## Lactococcus lactis FM03 proteome at pH 7 versus pH 6 in lactose-limited chemostats

Cells of the dairy strain Lactococcus lactis FM03 were kept in steady-state, lactose-limited anaerobic chemostats at a dilution rate of 0.2 per hour, with the pH held at 7 or at 6. Growth rate is therefore matched, and the comparison isolates the effect of a one-unit rise in pH within the range this acid-tolerant bacterium normally tolerates. Each run passed through both pH values in a randomised order.

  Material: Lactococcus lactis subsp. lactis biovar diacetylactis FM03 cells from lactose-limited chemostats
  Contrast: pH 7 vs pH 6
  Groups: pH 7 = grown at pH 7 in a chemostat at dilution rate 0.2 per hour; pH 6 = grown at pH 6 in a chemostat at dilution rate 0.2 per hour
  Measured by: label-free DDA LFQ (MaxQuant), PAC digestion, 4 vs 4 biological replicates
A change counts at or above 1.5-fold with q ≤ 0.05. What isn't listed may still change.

Of 934 proteins compared, 32 were higher and 42 lower in “pH 7” than in “pH 6”.

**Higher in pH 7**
Gene or accession	Protein name	Fold	Consistent replicates	q
WP_004255255.1	F0F1 ATP synthase subunit A	7.3-fold	2/2	0.009
WP_004255024.1	amino acid ABC transporter substrate-binding protein	5.3-fold	4/4	0.001
WP_003132521.1	cysteine synthase A	4.7-fold	4/4	0.002
serB	Phosphoserine phosphatase	4.7-fold	2/2	0.04
WP_010905432.1	cysteine synthase A	4.7-fold	4/4	0.002
serC	Phosphoserine aminotransferase	4.4-fold	3/3	0.02
ackA2	Acetate kinase 2	3.4-fold	4/4	0.002
WP_003129660.1	vitamin B12 independent methionine synthase	3.4-fold	4/4	0.004
WP_003131676.1	MetQ/NlpA family ABC transporter substrate-binding protein	3.3-fold	4/4	0.002
WP_010906287.1	amino acid ABC transporter substrate-binding protein	3-fold	4/4	0.007
WP_010906195.1	pyridoxal phosphate-dependent aminotransferase	2.8-fold	4/4	0.005
cpfC	Coproporphyrin III ferrochelatase	2.8-fold	3/3	0.02
WP_198324699.1	Asp23/Gls24 family envelope stress response protein	2.6-fold	3/3	0.04
WP_010905425.1	methylated-DNA--[protein]-cysteine S-methyltransferase	2.6-fold	4/4	0.007
WP_003130794.1	5-methylthioadenosine/adenosylhomocysteine nucleosidase	2.6-fold	4/4	0.02
WP_010905792.1	ABC transporter substrate-binding protein	2.6-fold	4/4	0.02
WP_004255031.1	amino acid ABC transporter ATP-binding protein	2.4-fold	4/4	0.007
WP_003131521.1	ECF transporter S component	2.4-fold	3/3	0.04
pyrDA	Dihydroorotate dehydrogenase A (fumarate)	2.2-fold	4/4	0.04
WP_003130445.1	ABC transporter permease/substrate binding protein	2.1-fold	4/4	0.02
WP_010905280.1	MetQ/NlpA family ABC transporter substrate-binding protein	2.1-fold	4/4	0.01
WP_086383560.1	type I glutamate--ammonia ligase	2-fold	4/4	0.03
WP_010905295.1	peptide ABC transporter substrate-binding protein	2-fold	4/4	0.02
opuAA	Glycine betaine transport ATP-binding protein OpuAA	2-fold	4/4	0.03
WP_003131638.1	ABC transporter permease	1.9-fold	4/4	0.03
WP_010906003.1	ABC transporter substrate-binding protein	1.9-fold	4/4	0.02
metN	Methionine import ATP-binding protein MetN	1.8-fold	4/4	0.02
WP_003132767.1	amino acid ABC transporter substrate-binding protein/permease	1.8-fold	4/4	0.03
WP_003132064.1	flavocytochrome c	1.7-fold	4/4	0.05
rpoE	Probable DNA-directed RNA polymerase subunit delta	1.7-fold	4/4	0.03
lacG	6-phospho-beta-galactosidase	1.7-fold	4/4	0.05
WP_010905026.1	redox-regulated ATPase YchF	1.6-fold	4/4	0.04

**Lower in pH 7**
Gene or accession	Description	Fold	Consistent replicates	q
WP_010905653.1	oleate hydratase	22-fold	3/3	0.003
dld	D-lactate dehydrogenase	6.6-fold	4/4	0.001
citD	Citrate lyase acyl carrier protein	5.4-fold	4/4	0.002
WP_010905321.1	carbon starvation protein	4.5-fold	4/4	0.003
arcA	Arginine deiminase	4.4-fold	4/4	0.002
WP_003130400.1	LutB/LldF family L-lactate oxidation iron-sulfur protein	4.2-fold	4/4	0.02
WP_010905613.1	2,3-butanediol dehydrogenase	4.1-fold	4/4	0.002
WP_003130261.1	DUF4649 domain-containing protein	4.1-fold	4/4	0.007
WP_031296425.1	citrate lyase holo-[acyl-carrier protein] synthase	4-fold	4/4	0.002
WP_010906277.1	carbamate kinase	3.7-fold	4/4	0.005
WP_010905812.1	citrate (pro-3S)-lyase subunit beta	3.5-fold	4/4	0.002
mutM	Formamidopyrimidine-DNA glycosylase	3.5-fold	3/3	0.02
WP_004254507.1	ornithine carbamoyltransferase	3.3-fold	4/4	0.005
WP_010905813.1	citrate lyase subunit alpha	3-fold	4/4	0.003
WP_003130398.1	lactate utilization protein C	3-fold	4/4	0.02
WP_003129491.1	Ohr family peroxiredoxin	3-fold	4/4	0.005
WP_003129442.1	thioredoxin	2.8-fold	4/4	0.02
WP_010906031.1	zinc-dependent alcohol dehydrogenase family protein	2.7-fold	3/3	0.02
WP_010906276.1	carbamate kinase	2.7-fold	4/4	0.01
WP_010905808.1	NADP-dependent malic enzyme	2.7-fold	4/4	0.006
WP_003131198.1	phosphopyruvate hydratase	2.4-fold	4/4	0.007
WP_003131189.1	aldo/keto reductase	2.3-fold	4/4	0.007
WP_003131526.1	tRNA (adenosine(37)-N6)-threonylcarbamoyltransferase complex ATPase subunit type 1 TsaE	2.3-fold	4/4	0.03
WP_003131024.1	aldo/keto reductase	2.2-fold	3/3	0.03
murQ	N-acetylmuramic acid 6-phosphate etherase	2.2-fold	4/4	0.02
trhO	tRNA uridine(34) hydroxylase	2.2-fold	4/4	0.01
WP_003129622.1	Xaa-Pro peptidase family protein	2.2-fold	4/4	0.04
WP_003131651.1	peroxiredoxin	2.2-fold	4/4	0.02
WP_004254437.1	FAD-dependent oxidoreductase	2.2-fold	3/3	0.02
WP_010905586.1	ABC transporter ATP-binding protein	2.1-fold	4/4	0.02
WP_010906252.1	D-2-hydroxyacid dehydrogenase	2.1-fold	4/4	0.02
WP_010905761.1	SDR family oxidoreductase	2.1-fold	4/4	0.02
galT	Galactose-1-phosphate uridylyltransferase	2.1-fold	4/4	0.02
WP_003132012.1	aspartate/glutamate racemase family protein	2-fold	4/4	0.02
WP_010906332.1	hypothetical protein	2-fold	4/4	0.02
WP_010905743.1	hypothetical protein	1.9-fold	4/4	0.02
WP_010905431.1	peptide ABC transporter substrate-binding protein	1.9-fold	4/4	0.02
trmFO	Methylenetetrahydrofolate--tRNA-(uracil-5-)-methyltransferase TrmFO	1.8-fold	4/4	0.03
WP_017865032.1	methionine adenosyltransferase	1.8-fold	4/4	0.04
WP_003131411.1	(S)-acetoin forming diacetyl reductase	1.7-fold	4/4	0.03
atpC	ATP synthase epsilon chain	1.7-fold	4/4	0.03
WP_003131479.1	Asp23/Gls24 family envelope stress response protein	1.7-fold	4/4	0.04

Enzymes of the arginine deiminase pathway, which releases ammonia to counter acidity (arginine deiminase, ornithine carbamoyltransferase and two carbamate kinases), are lower at pH 7, as is citrate lyase. Serine biosynthesis (SerB, SerC), cysteine synthases, a methionine synthase and several amino acid and methionine ABC transporter binding proteins are higher.